## hmgb2 – MGC52825 protein, Xenopus laevis

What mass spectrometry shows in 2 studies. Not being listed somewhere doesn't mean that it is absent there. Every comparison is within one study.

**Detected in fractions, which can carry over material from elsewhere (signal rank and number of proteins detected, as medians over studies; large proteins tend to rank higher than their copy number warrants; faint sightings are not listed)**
* egg extract, chromatin: #200 of 1100 (2 studies)

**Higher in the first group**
* UV-C irradiated DNA vs untreated DNA — sperm chromatin re-isolated from Xenopus laevis egg extract — 6.7-fold (n=4)
* UV-C (2000 J/m2) treated vs untreated sperm chromatin, both in mock-depleted extract — chromatin-bound proteins from sperm chromatin incubated in Xenopus laevis egg extract — 1.9-fold (n=4)
* Polk depletion vs mock depletion, on UV-C treated sperm chromatin — chromatin-bound proteins from sperm chromatin incubated in Xenopus laevis egg extract — 1.8-fold (n=4)
* Rev1 depletion vs mock depletion, on UV-C treated sperm chromatin — chromatin-bound proteins from sperm chromatin incubated in Xenopus laevis egg extract — 1.6-fold (n=4)